## Mycolicibacterium smegmatis fadD32 Long-chain-fatty-acid--AMP ligase FadD32

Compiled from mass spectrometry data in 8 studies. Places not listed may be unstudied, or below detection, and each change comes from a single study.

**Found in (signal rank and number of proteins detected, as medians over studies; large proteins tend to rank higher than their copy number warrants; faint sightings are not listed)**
cultured cells	#87 of 2800 (7 studies, 22 to 720)

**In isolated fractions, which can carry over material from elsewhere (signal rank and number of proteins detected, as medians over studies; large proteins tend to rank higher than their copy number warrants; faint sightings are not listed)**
cultured cells, soluble fraction	#30 of 1600 (1 study)
cultured cells, ribosomes	#160 of 3100 (1 study)